C4B63_76g66 (DUF1663 domain-containing protein) in Trypanosoma cruzi [A0A2V2V1Q6]

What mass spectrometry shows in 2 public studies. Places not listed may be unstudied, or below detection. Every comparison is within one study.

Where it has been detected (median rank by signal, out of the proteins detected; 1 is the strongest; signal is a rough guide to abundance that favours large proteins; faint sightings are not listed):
• trypomastigotes — no. 990 of 2300 (1 study)
• cultured cells — no. 1900 of 3200 (1 study)
• cultured cells (Trypanosoma cruzi with Rattus norvegicus) — no. 1900 of 3100 (1 study)

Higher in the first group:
• metacyclic trypomastigotes vs epimastigotes — Trypanosoma cruzi Sylvio X10 metacyclic trypomastigotes purified from culture vs Trypanosoma cruzi Sylvio X10 epimastigotes from axenic culture — 2.1× (n=4)